## Naxd – ATP-dependent (S)-NAD(P)H-hydrate dehydratase in Rattus norvegicus

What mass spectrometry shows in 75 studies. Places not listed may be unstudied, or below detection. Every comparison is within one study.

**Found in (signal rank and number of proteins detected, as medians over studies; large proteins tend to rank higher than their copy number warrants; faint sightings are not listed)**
  visual cortex	rank 490 of 1900 (1 study)
  frontal cortex	rank 1000 of 5800 (2 studies, 810 to 1300)
  lateral septum	rank 840 of 3800 (1 study)
  spermatids	rank 1100 of 4200 (1 study)
  prostate	rank 1100 of 3900 (1 study)
  spermatocytes	rank 1200 of 4300 (1 study)
  hippocampus	rank 1200 of 4400 (9 studies, middle half 1000 to 1400)
  left ventricle	rank 1400 of 5400 (1 study)
  PC12 cells	rank 1000 of 2900 (2 studies, 850 to 1200)
  neocortex	rank 1100 of 3300 (1 study)
  liver	rank 1200 of 3300 (12 studies, middle half 1000 to 1300)
  right ventricle	rank 1500 of 5300 (1 study)
  submandibular gland	rank 1400 of 4700 (1 study)
  cerebral cortex	rank 1400 of 3900 (1 study)
  right atrium	rank 1700 of 5700 (1 study)
  left atrium	rank 1700 of 5600 (1 study)
  medial amygdala	rank 1600 of 4500 (1 study)
  Sertoli cells	rank 1600 of 4400 (1 study)
  heart ventricle	rank 1100 of 2100 (1 study)
  trigeminal ganglion	rank 1700 of 4800 (1 study)
  cortical neurons	rank 1500 of 3300 (2 studies, 1300 to 1700)
  testis	rank 1500 of 3000 (4 studies, 1200 to 1700)
  heart	rank 1800 of 4300 (8 studies, middle half 1200 to 2400)
  RCS cells	rank 1600 of 3400 (1 study)
  INS-1E cells	rank 2200 of 6300 (2 studies, 1400 to 3000)
  skeletal muscle	rank 1400 of 2600 (2 studies, 1100 to 1700)
  nucleus accumbens	rank 2200 of 5900 (2 studies, 1300 to 3100)
  cardiac fibroblasts	rank 1500 of 2800 (1 study)
  kidney	rank 2100 of 5100 (5 studies, 1500 to 2500)
  brain	rank 1600 of 3100 (8 studies, middle half 1400 to 1900)
  kidney tubules	rank 2300 of 5900 (1 study)
  heart left ventricle	rank 1800 of 3600 (2 studies, 1400 to 2200)
  spinal cord	rank 2200 of 5500 (4 studies, 1900 to 3100)
  lung	rank 2200 of 5100 (3 studies, 1400 to 2500)
  primary hepatocytes	rank 1400 of 2200 (1 study)
  atrial cardiomyocytes	rank 2200 of 4400 (1 study)
  ovary	rank 1600 of 2400 (1 study)
  cardiomyocytes	rank 2100 of 4000 (3 studies, 1900 to 3200)
  glomerulus	rank 2700 of 6200 (1 study)
  medial prefrontal cortex	rank 2300 of 4500 (1 study)
  spleen	rank 1800 of 2600 (1 study)
  cultured neuronal cells	rank 2900 of 6300 (1 study)
  INS-1 cells	rank 2700 of 5000 (1 study)
  oligodendrocyte precursor cells	rank 2200 of 3400 (1 study)
  neurointermediate lobe of pituitary	rank 3200 of 7000 (1 study)
  NR8383 cells	rank 3000 of 6000 (1 study)
  bone marrow mesenchymal stromal cells	rank 3800 of 7300 (1 study)
  primitive heart tube	rank 4000 of 7100 (1 study)
  heart primordium	rank 4300 of 7200 (1 study)

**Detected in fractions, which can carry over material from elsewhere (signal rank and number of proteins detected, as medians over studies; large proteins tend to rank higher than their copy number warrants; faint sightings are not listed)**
  prefrontal cortex, synaptosomes	rank 520 of 1800 (1 study)
  frontal cortex, synaptosomes	rank 1200 of 6700 (1 study)
  INS-1E cells, cytoplasm	rank 1900 of 6800 (1 study)

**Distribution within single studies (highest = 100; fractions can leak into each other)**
  liver 100, brain 62, testis 57, heart 42, down to spleen 18
  microvascular fragment spheroids 100, angiotumoroids 84, tumor cell spheroids 35
  fractions of INS-1E cells: cytoplasm 100, whole 49, membranes 35, nucleus 16

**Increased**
  angiotumoroids of primary rat breast tumor cells co-cultured with adipose-derived microvascular fragments in low-attachment culture vs spheroids of primary rat breast tumor cells grown in low-attachment culture; angiotumoroid (tumor cells plus microvascular fragments) vs tumor cell spheroid: 2.2× (n=4)
  rat PC12 cells (total cell lysate); ATG5 knockout vs wild type: 1.7× (n=3)

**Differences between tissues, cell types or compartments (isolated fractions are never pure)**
  Rattus norvegicus INS-1E cells; membrane fraction vs total lysate: 1.6× lower (n=3)
  Rattus norvegicus INS-1E cells; nucleus vs total lysate: 3.1× lower (n=3)
  Rattus norvegicus; kidney vs liver: 1.5× lower (n=3)
  Rattus norvegicus; leg muscle vs kidney: 1.5× higher (n=4)
  Rattus norvegicus; testis vs kidney: 1.7× higher (n=4)